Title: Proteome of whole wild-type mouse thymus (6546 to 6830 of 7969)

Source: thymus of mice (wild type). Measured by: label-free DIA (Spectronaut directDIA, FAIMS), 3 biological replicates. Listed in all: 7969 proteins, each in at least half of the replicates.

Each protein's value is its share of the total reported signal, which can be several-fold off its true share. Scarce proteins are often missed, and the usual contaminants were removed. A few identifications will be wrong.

  Serpina6 Corticosteroid-binding globulin [Q06770]; 3.3 ppm
  Tab2 TGF-beta-activated kinase 1 and MAP3K7-binding protein 2 [Q99K90]; 3.3 ppm
  Abhd17c Alpha/beta hydrolase domain-containing protein 17C [Q8VCV1]; 3.3 ppm
  Pcgf1 Polycomb group RING finger protein 1 [Q8R023]; 3.3 ppm
  Znf655 Zinc finger protein 655 [Q9CZP3]; 3.3 ppm
  Il4r Interleukin-4 receptor subunit alpha [P16382]; 3.3 ppm
  Trmt11 tRNA (guanine(10)-N(2))-methyltransferase TRMT11 [Q9CWH5]; 3.3 ppm
  Slc7a6 Y+L amino acid transporter 2 [Q8BGK6]; 3.3 ppm
  Scml4 Sex comb on midleg-like protein 4 [Q80VG1]; 3.3 ppm
  Il18bp Interleukin-18-binding protein [Q9Z0M9]; 3.3 ppm
  Mgst3 Glutathione S-transferase 3, mitochondrial [Q9CPU4]; 3.3 ppm
  Bap1 Ubiquitin carboxyl-terminal hydrolase BAP1 [Q99PU7]; 3.3 ppm
  S100pbp S100P-binding protein [Q9D5K4]; 3.3 ppm
  Kptn KICSTOR complex protein kaptin [Q8VCX6]; 3.3 ppm
  B3gat3 Galactosylgalactosylxylosylprotein 3-beta-glucuronosyltransferase 3 [P58158]; 3.3 ppm
  Hal Histidine ammonia-lyase [P35492]; 3.3 ppm
  Nagpa N-acetylglucosamine-1-phosphodiester alpha-N-acetylglucosaminidase [Q8BJ48]; 3.3 ppm
  Slc39a10 Zinc transporter ZIP10 [Q6P5F6]; 3.3 ppm
  Rtp4 Receptor-transporting protein 4 [Q9ER80]; 3.3 ppm
  Meak7 MTOR-associated protein MEAK7 [Q8K0P3]; 3.3 ppm
  Gch1 GTP cyclohydrolase 1 [Q05915]; 3.3 ppm
  Crbn Protein cereblon [Q8C7D2]; 3.3 ppm
  Ppfibp2 Liprin-beta-2 [O35711]; 3.3 ppm
  Mrm1 rRNA methyltransferase 1, mitochondrial [Q99J25]; 3.3 ppm
  Trnau1ap tRNA selenocysteine 1-associated protein 1 [Q80VC6]; 3.3 ppm
  Ube2l6 Ubiquitin/ISG15-conjugating enzyme E2 L6 [Q9QZU9]; 3.3 ppm
  Zfyve26 Zinc finger FYVE domain-containing protein 26 [Q5DU37]; 3.3 ppm
  Kmo Kynurenine 3-monooxygenase [Q91WN4]; 3.3 ppm
  Trim14 Tripartite motif-containing protein 14 [Q8BVW3]; 3.3 ppm
  App Amyloid-beta precursor protein [P12023]; 3.3 ppm
  Tnk2 Activated CDC42 kinase 1 [O54967]; 3.3 ppm
  Mllt6 Myeloid/lymphoid or mixed-lineage leukemia [B1AR10]; 3.3 ppm
  Inpp4a Inositol polyphosphate-4-phosphatase type I A [Q9EPW0]; 3.3 ppm
  Ap5s1 AP-5 complex subunit sigma-1 [Q9D742]; 3.2 ppm
  Trim27 Zinc finger protein RFP [Q62158]; 3.2 ppm
  Sorbs3 Vinexin [Q9R1Z8]; 3.2 ppm
  Pdcd2l Programmed cell death protein 2-like [Q8C5N5]; 3.2 ppm
  Srebf2 Sterol regulatory element-binding protein 2 [Q3U1N2]; 3.2 ppm
  Fes Tyrosine-protein kinase Fes/Fps [P16879]; 3.2 ppm
  Med21 Mediator of RNA polymerase II transcription subunit 21 [Q9CQ39]; 3.2 ppm
  Nthl1 Endonuclease III-like protein 1 [O35980]; 3.2 ppm
  Mbp Myelin basic protein [P04370]; 3.2 ppm
  Cbx2 Chromobox protein homolog 2 [P30658]; 3.2 ppm
  Prdm15 PR domain zinc finger protein 15 [E9Q8T2]; 3.2 ppm
  Sp4 Transcription factor Sp4 [Q62445]; 3.2 ppm
  Naa38 N-alpha-acetyltransferase 38, NatC auxiliary subunit [Q9D2U5]; 3.2 ppm
  Coro2b Coronin-2B [Q8BH44]; 3.2 ppm
  Entpd6 Ectonucleoside triphosphate diphosphohydrolase 6 [Q3U0P5]; 3.2 ppm
  Smcr8 Guanine nucleotide exchange protein SMCR8 [Q3UMB5]; 3.2 ppm
  Ulk1 Serine/threonine-protein kinase ULK1 [O70405]; 3.2 ppm
  Tcn2 Transcobalamin-2 [O88968]; 3.2 ppm
  Tmc8 Transmembrane channel-like protein 8 [Q7TN58]; 3.2 ppm
  L3hypdh Trans-L-3-hydroxyproline dehydratase [Q9CXA2]; 3.2 ppm
  2700097O09Rik RIKEN cDNA 2700097O09 gene [Q6PGK3]; 3.2 ppm
  Coq3 Ubiquinone biosynthesis O-methyltransferase, mitochondrial [Q8BMS4]; 3.2 ppm
  Obi1 ORC ubiquitin ligase 1 [Q8K2Y0]; 3.2 ppm
  Plekhm1 Pleckstrin homology domain-containing family M member 1 [Q7TSI1]; 3.2 ppm
  Abhd17a Alpha/beta hydrolase domain-containing protein 17A [Q99JW1]; 3.2 ppm
  Kif1c Kinesin-like protein KIF1C [O35071]; 3.2 ppm
  Ankrd11 Ankyrin repeat domain-containing protein 11 [E9Q4F7]; 3.2 ppm
  Slc35e1 Solute carrier family 35 member E1 [Q8CD26]; 3.2 ppm
  Mast3 Microtubule-associated serine/threonine-protein kinase 3 [Q3U214]; 3.2 ppm
  Mark1 Serine/threonine-protein kinase MARK1 [Q8VHJ5]; 3.2 ppm
  Zcchc7 Zinc finger CCHC domain-containing protein 7 [B1AX39]; 3.2 ppm
  Pigo GPI ethanolamine phosphate transferase 3, catalytic subunit [Q9JJI6]; 3.2 ppm
  Plxnd1 Plexin-D1 [Q3UH93]; 3.2 ppm
  Sparc SPARC [P07214]; 3.2 ppm
  Mis18bp1 Mis18-binding protein 1 [Q80WQ8]; 3.2 ppm
  Irs2 Insulin receptor substrate 2 [P81122]; 3.2 ppm
  Fabp9 Fatty acid-binding protein 9 [O08716]; 3.2 ppm
  Q3TTL0 Uncharacterized protein C3orf38 homolog; 3.2 ppm
  Slc38a10 Solute carrier family 38 member 10 [Q5I012]; 3.2 ppm
  Camlg Guided entry of tail-anchored proteins factor CAMLG [P49070]; 3.2 ppm
  Ttc33 Tetratricopeptide repeat protein 33 [Q9D6K7]; 3.2 ppm
  Stk25 Serine/threonine-protein kinase 25 [Q9Z2W1]; 3.2 ppm
  Jade1 Protein Jade-1 [Q6ZPI0]; 3.1 ppm
  Lgals2 Galectin-2 [Q9CQW5]; 3.1 ppm
  Cenps Centromere protein S [Q9D084]; 3.1 ppm
  Camsap1 Calmodulin-regulated spectrin-associated protein 1 [A2AHC3]; 3.1 ppm
  N4bp2l2 NEDD4-binding protein 2-like 2 [Q8JZS6]; 3.1 ppm
  Eif2ak3 Eukaryotic translation initiation factor 2-alpha kinase 3 [Q9Z2B5]; 3.1 ppm
  Gpr132 Probable G-protein coupled receptor 132 [Q9Z282]; 3.1 ppm
  Snrnp35 U11/U12 small nuclear ribonucleoprotein 35 kDa protein [Q9D384]; 3.1 ppm
  Tpsb2 Tryptase beta-2 [P21845]; 3.1 ppm
  P33monox Putative monooxygenase p33MONOX [Q9DBN4]; 3.1 ppm
  Mthfsd Methenyltetrahydrofolate synthase domain-containing protein [Q3URQ7]; 3.1 ppm
  Slamf6 SLAM family member 6 [Q9ET39]; 3.1 ppm
  Gab1 GRB2-associated-binding protein 1 [Q9QYY0]; 3.1 ppm
  Cenpl Centromere protein L [Q3U3S3]; 3.1 ppm
  Nccrp1 F-box only protein 50 [G3X9C2]; 3.1 ppm
  Nckap5l Nck-associated protein 5-like [Q6GQX2]; 3.1 ppm
  Thap12 52 kDa repressor of the inhibitor of the protein kinase [Q9CUX1]; 3.1 ppm
  Bloc1s6 Biogenesis of lysosome-related organelles complex 1 subunit 6 [Q9R0C0]; 3.1 ppm
  Kbtbd7 Kelch repeat and BTB (POZ) domain containing 7 [G5E8C2]; 3.1 ppm
  Deaf1 Deformed epidermal autoregulatory factor 1 homolog [Q9Z1T5]; 3.1 ppm
  Nr1h2 Oxysterols receptor LXR-beta [Q60644]; 3.1 ppm
  Rasa4 Ras GTPase-activating protein 4 [Q6PFQ7]; 3.1 ppm
  Rdh10 Retinol dehydrogenase 10 [Q8VCH7]; 3.1 ppm
  Cdk12 Cyclin-dependent kinase 12 [Q14AX6]; 3.1 ppm
  Stk11 Serine/threonine-protein kinase STK11 [Q9WTK7]; 3.1 ppm
  Rpap2 Putative RNA polymerase II subunit B1 CTD phosphatase Rpap2 [Q8VC34]; 3.1 ppm
  Ikzf5 Zinc finger protein Pegasus [Q8BU00]; 3.1 ppm
  Phaf1 Phagosome assembly factor 1 [Q922R1]; 3.1 ppm
  Arhgap10 Rho GTPase-activating protein 10 [Q6Y5D8]; 3.1 ppm
  Sh2d3c SH2 domain-containing protein 3C [Q9QZS8]; 3.1 ppm
  Aff1 AF4/FMR2 family member 1 [O88573]; 3.1 ppm
  Zc2hc1a Zinc finger C2HC domain-containing protein 1A [Q8BJH1]; 3.1 ppm
  Slco2b1 Solute carrier organic anion transporter family member 2B1 [Q8BXB6]; 3.1 ppm
  Sh3bp4 SH3 domain-binding protein 4 [Q921I6]; 3.1 ppm
  Lrrc57 Leucine-rich repeat-containing protein 57 [Q9D1G5]; 3.1 ppm
  Crabp1 Cellular retinoic acid-binding protein 1 [P62965]; 3.1 ppm
  Lin9 Protein lin-9 homolog [Q8C735]; 3.1 ppm
  Tmem115 Transmembrane protein 115 [Q9WUH1]; 3.1 ppm
  Alox5 Polyunsaturated fatty acid 5-lipoxygenase [P48999]; 3.1 ppm
  Cars2 Probable cysteine--tRNA ligase, mitochondrial [Q8BYM8]; 3.1 ppm
  Lrrn4 Leucine-rich repeat neuronal protein 4 [P59383]; 3.1 ppm
  Neil3 Endonuclease 8-like 3 [Q8K203]; 3.1 ppm
  Cdk2ap1 Cyclin-dependent kinase 2-associated protein 1 [O35207]; 3 ppm
  Filip1l Filamin A-interacting protein 1-like [Q6P6L0]; 3 ppm
  Fam118b Protein FAM118B [Q8C569]; 3 ppm
  Accs 1-aminocyclopropane-1-carboxylate synthase-like protein 1 [A2AIG8]; 3 ppm
  RO60 RNA-binding protein Ro60 [O08848]; 3 ppm
  Aff4 AF4/FMR2 family member 4 [Q9ESC8]; 3 ppm
  Tln2 Talin-2 [Q71LX4]; 3 ppm
  Mon1a Vacuolar fusion protein MON1 homolog A [Q6PDG8]; 3 ppm
  Wdr83 WD repeat domain-containing protein 83 [Q9DAJ4]; 3 ppm
  Anapc16 Anaphase-promoting complex subunit 16 [Q9CPV2]; 3 ppm
  Glt8d1 Glycosyltransferase 8 domain-containing protein 1 [Q6NSU3]; 3 ppm
  Zfp646 Zinc finger protein 646 [Q6NV66]; 3 ppm
  Abcc3 ATP-binding cassette sub-family C member 3 [B2RX12]; 3 ppm
  Trpm7 Transient receptor potential cation channel subfamily M member 7 [Q923J1]; 3 ppm
  Crybg1 Crystallin beta-gamma domain containing 1 [A0A0G2JG52]; 3 ppm
  Cxcr4 C-X-C chemokine receptor type 4 [P70658]; 3 ppm
  Kdm6b Lysine-specific demethylase 6B [Q5NCY0]; 3 ppm
  Decr2 Peroxisomal 2,4-dienoyl-CoA reductase [(3E)-enoyl-CoA-producing] [Q9WV68]; 3 ppm
  Fcgr1 High affinity immunoglobulin gamma Fc receptor I [P26151]; 3 ppm
  Znf574 Zinc finger protein 574 [Q8BY46]; 3 ppm
  Zbtb21 Zinc finger and BTB domain containing 21 [G3X9A3]; 3 ppm
  Cd300lg CMRF35-like molecule 9 [Q1ERP8]; 3 ppm
  Kiaa1671 Uncharacterized protein KIAA1671 [Q8BRV5]; 3 ppm
  Lpgat1 Acyl-CoA:lysophosphatidylglycerol acyltransferase 1 [Q91YX5]; 3 ppm
  Maob Amine oxidase [flavin-containing] B [Q8BW75]; 3 ppm
  Ift140 Intraflagellar transport protein 140 homolog [E9PY46]; 3 ppm
  Med10 Mediator of RNA polymerase II transcription subunit 10 [Q9CXU0]; 3 ppm
  Bicral BRD4-interacting chromatin-remodeling complex-associated protein-like [Q8CHH5]; 3 ppm
  Dab2 Disabled homolog 2 [P98078]; 3 ppm
  Cep135 Centrosomal protein of 135 kDa [Q6P5D4]; 3 ppm
  Ifrd1 Interferon-related developmental regulator 1 [P19182]; 3 ppm
  Tfap4 Activator protein 4 [Q9JIZ5]; 3 ppm
  Trim3 Tripartite motif-containing protein 3 [Q9R1R2]; 3 ppm
  Tstd3 Thiosulfate sulfurtransferase/rhodanese-like domain-containing protein 3 [Q9D0B5]; 3 ppm
  Cbx6 Chromobox protein homolog 6 [Q9DBY5]; 3 ppm
  Pnpla6 Patatin-like phospholipase domain-containing protein 6 [Q3TRM4]; 3 ppm
  Frmd6 FERM domain-containing protein 6 [Q8C0V9]; 3 ppm
  Selenop Selenoprotein P [P70274]; 3 ppm
  Smpd1 Sphingomyelin phosphodiesterase [Q04519]; 3 ppm
  Spink1 Serine protease inhibitor Kazal-type 1 [P09036]; 3 ppm
  Haspin Serine/threonine-protein kinase haspin [Q9Z0R0]; 3 ppm
  Map3k1 Mitogen-activated protein kinase kinase kinase 1 [P53349]; 3 ppm
  Cluap1 Clusterin-associated protein 1 [Q8R3P7]; 3 ppm
  Ap5b1 AP-5 complex subunit beta-1 [Q3TAP4]; 3 ppm
  Fbxl18 F-box and leucine-rich repeat protein 18 [F8VQK6]; 3 ppm
  Hic1 Hypermethylated in cancer 1 protein [Q9R1Y5]; 3 ppm
  Lin54 Protein lin-54 homolog [Q571G4]; 3 ppm
  Gipc2 PDZ domain-containing protein GIPC2 [Q9Z2H7]; 3 ppm
  Sbno2 Protein strawberry notch homolog 2 [Q7TNB8]; 3 ppm
  Ttc3 E3 ubiquitin-protein ligase TTC3 [O88196]; 3 ppm
  Ndufaf5 Arginine-hydroxylase NDUFAF5, mitochondrial [A2APY7]; 3 ppm
  Fanca Fanconi anemia group A protein homolog [Q9JL70]; 3 ppm
  Serinc1 Serine incorporator 1 [Q9QZI8]; 3 ppm
  Pgk2 Phosphoglycerate kinase 2 [P09041]; 2.9 ppm
  Mfap5 Microfibrillar-associated protein 5 [Q9QZJ6]; 2.9 ppm
  Igfbp4 Insulin-like growth factor-binding protein 4 [P47879]; 2.9 ppm
  Kdm8 Bifunctional peptidase and arginyl-hydroxylase JMJD5 [Q9CXT6]; 2.9 ppm
  Prepl Prolyl endopeptidase-like [Q8C167]; 2.9 ppm
  Tdrd7 Tudor domain-containing protein 7 [Q8K1H1]; 2.9 ppm
  Mrpl51 Large ribosomal subunit protein mL51 [Q9CPY1]; 2.9 ppm
  Paxx Protein PAXX [Q8K0Y7]; 2.9 ppm
  Cyp2f2 Cytochrome P450 2F2 [P33267]; 2.9 ppm
  Tmem164 Transmembrane protein 164 [Q6PHN7]; 2.9 ppm
  Mrtfa Myocardin-related transcription factor A [Q8K4J6]; 2.9 ppm
  Inpp5f Phosphatidylinositide phosphatase SAC2 [Q8CDA1]; 2.9 ppm
  Nup42 Nucleoporin NUP42 [Q8CIC2]; 2.9 ppm
  Eln Elastin [P54320]; 2.9 ppm
  Gng10 Guanine nucleotide-binding protein G(I)/G(S)/G(O) subunit gamma-10 [Q9CXP8]; 2.9 ppm
  Ccdc71 Coiled-coil domain-containing protein 71 [Q8VEG0]; 2.9 ppm
  Lyplal1 Lysophospholipase-like protein 1 [Q3UFF7]; 2.9 ppm
  Serpind1 Heparin cofactor 2 [P49182]; 2.9 ppm
  Slc25a36 Solute carrier family 25 member 36 [Q922G0]; 2.9 ppm
  Pde5a cGMP-specific 3',5'-cyclic phosphodiesterase [Q8CG03]; 2.9 ppm
  Iqgap3 IQ motif containing GTPase activating protein 3 [F8VQ29]; 2.9 ppm
  Rilpl1 RILP-like protein 1 [Q9JJC6]; 2.9 ppm
  Mier3 Mesoderm induction early response protein 3 [Q3UHF3]; 2.9 ppm
  H2-Q9 H-2 class I histocompatibility antigen, Q9 alpha chain [P14431]; 2.9 ppm
  Degs1 Sphingolipid delta(4)-desaturase DES1 [O09005]; 2.9 ppm
  Cnnm4 Metal transporter CNNM4 [Q69ZF7]; 2.9 ppm
  Pex13 Peroxisomal membrane protein PEX13 [Q9D0K1]; 2.9 ppm
  Rrm2b Ribonucleoside-diphosphate reductase subunit M2 B [Q6PEE3]; 2.9 ppm
  Ydjc Carbohydrate deacetylase [Q14BV6]; 2.9 ppm
  Igf1r Insulin-like growth factor 1 receptor [Q60751]; 2.9 ppm
  Nprl3 GATOR1 complex protein NPRL3 [Q8VIJ8]; 2.9 ppm
  Gdap2 Ganglioside-induced differentiation-associated protein 2 [Q9DBL2]; 2.9 ppm
  Msantd2 Myb/SANT-like DNA-binding domain-containing protein 2 [Q6NZR2]; 2.9 ppm
  Hmgxb4 HMG box domain containing 4 [Q80Y32]; 2.9 ppm
  Dclk1 Serine/threonine-protein kinase DCLK1 [Q9JLM8]; 2.9 ppm
  Ccnc Cyclin-C [Q62447]; 2.9 ppm
  Ccdc61 Centrosomal protein CCDC61 [Q3UJV1]; 2.9 ppm
  Kcnn4 Intermediate conductance calcium-activated potassium channel protein 4 [O89109]; 2.9 ppm
  Fpgs Folylpolyglutamate synthase, mitochondrial [P48760]; 2.9 ppm
  Stard3 StAR-related lipid transfer protein 3 [Q61542]; 2.9 ppm
  Tmem135 Transmembrane protein 135 [Q9CYV5]; 2.9 ppm
  Cpd Carboxypeptidase D [O89001]; 2.9 ppm
  Rap2a Ras-related protein Rap-2a [Q80ZJ1]; 2.9 ppm
  Q5XFZ0 UPF0711 protein C18orf21 homolog; 2.9 ppm
  Fastkd2 FAST kinase domain-containing protein 2, mitochondrial [Q922E6]; 2.9 ppm
  Rsl1 Regulator of sex limited protein 1 [Q7M6Y1]; 2.9 ppm
  Gemin8 Gem-associated protein 8 [Q8BHE1]; 2.9 ppm
  Npnt Nephronectin [Q91V88]; 2.9 ppm
  Ilrun Protein ILRUN [Q3TT38]; 2.8 ppm
  Trmu Mitochondrial tRNA-specific 2-thiouridylase 1 [Q9DAT5]; 2.8 ppm
  Pomgnt2 Protein O-linked-mannose beta-1,4-N-acetylglucosaminyltransferase 2 [Q8BW41]; 2.8 ppm
  Kif7 Kinesin-like protein KIF7 [B7ZNG0]; 2.8 ppm
  Trim11 E3 ubiquitin-protein ligase TRIM11 [Q99PQ2]; 2.8 ppm
  R3hcc1 R3H and coiled-coil domain-containing protein 1 [Q8BSI6]; 2.8 ppm
  Zrsr2 U2 small nuclear ribonucleoprotein auxiliary factor 35 kDa subunit-related protein 2 [Q62377]; 2.8 ppm
  Ube2t Ubiquitin-conjugating enzyme E2 T [Q9CQ37]; 2.8 ppm
  Mindy3 Ubiquitin carboxyl-terminal hydrolase MINDY-3 [Q9CV28]; 2.8 ppm
  Tsc22d2 TSC22 domain family protein 2 [E9Q7M2]; 2.8 ppm
  Ric1 Guanine nucleotide exchange factor subunit RIC1 [Q69ZJ7]; 2.8 ppm
  H2bc14 Histone H2B type 1-M [P10854]; 2.8 ppm
  Rbm4 RNA-binding protein 4 [Q8C7Q4]; 2.8 ppm
  Nf2 Merlin [P46662]; 2.8 ppm
  Ubap1 Ubiquitin-associated protein 1 [Q8BH48]; 2.8 ppm
  Ing1 Inhibitor of growth protein 1 [Q9QXV3]; 2.8 ppm
  Ska3 SKA complex subunit 3 [Q8C263]; 2.8 ppm
  Znf48 Zinc finger protein 48 [Q3US17]; 2.8 ppm
  Haus2 HAUS augmin-like complex subunit 2 [Q9CQS9]; 2.8 ppm
  Cdyl Chromodomain Y-like protein [Q9WTK2]; 2.8 ppm
  Afg2b ATPase family gene 2 protein homolog B [A0A7N9VSG0]; 2.8 ppm
  Zfp777 Zinc finger protein 777 [B9EKF4]; 2.8 ppm
  Sec14l1 SEC14-like protein 1 [A8Y5H7]; 2.8 ppm
  Pxdn Peroxidasin homolog [Q3UQ28]; 2.8 ppm
  Glrx2 Glutaredoxin-2, mitochondrial [Q923X4]; 2.8 ppm
  Sco1 Protein SCO1 homolog, mitochondrial [Q5SUC9]; 2.8 ppm
  Arl6 ADP-ribosylation factor-like protein 6 [O88848]; 2.8 ppm
  Sinhcaf SIN3-HDAC complex-associated factor [Q8C8M1]; 2.8 ppm
  Ugcg Ceramide glucosyltransferase [O88693]; 2.8 ppm
  Pms2 Mismatch repair endonuclease PMS2 [P54279]; 2.8 ppm
  Bod1 Biorientation of chromosomes in cell division protein 1 [Q5SQY2]; 2.8 ppm
  Snx33 Sorting nexin-33 [Q4VAA7]; 2.8 ppm
  Calm4 Calmodulin-4 [Q9JM83]; 2.8 ppm
  Mttp Microsomal triglyceride transfer protein large subunit [O08601]; 2.8 ppm
  Pbx1 Pre-B-cell leukemia transcription factor 1 [P41778]; 2.8 ppm
  Znf654 Zinc finger protein 654 [Q9DAU9]; 2.8 ppm
  Aebp2 Zinc finger protein AEBP2 [Q9Z248]; 2.8 ppm
  Phf20 PHD finger protein 20 [Q8BLG0]; 2.8 ppm
  Hjurp Holliday junction recognition protein [Q6PG16]; 2.8 ppm
  Siva1 Apoptosis regulatory protein Siva [O54926]; 2.8 ppm
  Cep63 Centrosomal protein of 63 kDa [Q3UPP8]; 2.8 ppm
  Myb Transcriptional activator Myb [P06876]; 2.8 ppm
  Traf1 TNF receptor-associated factor 1 [P39428]; 2.8 ppm
  Cyp4b1 Cytochrome P450 4B1 [Q64462]; 2.8 ppm
  Fbxo46 F-box only protein 46 [Q8BG80]; 2.8 ppm
  Q8BGC1 UPF0489 protein C5orf22 homolog; 2.8 ppm
  Spg11 Spatacsin [Q3UHA3]; 2.8 ppm
  C1galt1c1 C1GALT1-specific chaperone 1 [Q9JMG2]; 2.8 ppm
  Dip2c Disco interacting protein 2 homolog C [E9PWR4]; 2.7 ppm
  Txnl4b Thioredoxin-like protein 4B [Q8BUH1]; 2.7 ppm
  Sesn3 Sestrin-3 [Q9CYP7]; 2.7 ppm
  Sumf1 Formylglycine-generating enzyme [Q8R0F3]; 2.7 ppm
  Fbxo42 F-box only protein 42 [Q6PDJ6]; 2.7 ppm
  Mib2 E3 ubiquitin-protein ligase MIB2 [Q8R516]; 2.7 ppm
  Ddhd1 Phospholipase DDHD1 [Q80YA3]; 2.7 ppm
  Spice1 Spindle and centriole-associated protein 1 [Q8C804]; 2.7 ppm
  Nherf2 Na(+)/H(+) exchange regulatory cofactor NHE-RF2 [Q9JHL1]; 2.7 ppm
  Kct2 Keratinocyte-associated transmembrane protein 2 [Q8K201]; 2.7 ppm
  Prag1 Inactive tyrosine-protein kinase PRAG1 [Q571I4]; 2.7 ppm
  Alg3 Dol-P-Man:Man(5)GlcNAc(2)-PP-Dol alpha-1,3-mannosyltransferase [Q8K2A8]; 2.7 ppm
  Ttc14 Tetratricopeptide repeat protein 14 [Q9CSP9]; 2.7 ppm
  Junb Transcription factor JunB [P09450]; 2.7 ppm
  Hlcs Biotin--protein ligase [Q920N2]; 2.7 ppm
  Dolpp1 Dolichyldiphosphatase 1 [Q9JMF7]; 2.7 ppm
  Itih3 Inter-alpha-trypsin inhibitor heavy chain H3 [Q61704]; 2.7 ppm
  Efemp2 EGF-containing fibulin-like extracellular matrix protein 2 [Q9WVJ9]; 2.7 ppm
  Ldhd Probable D-lactate dehydrogenase, mitochondrial [Q7TNG8]; 2.7 ppm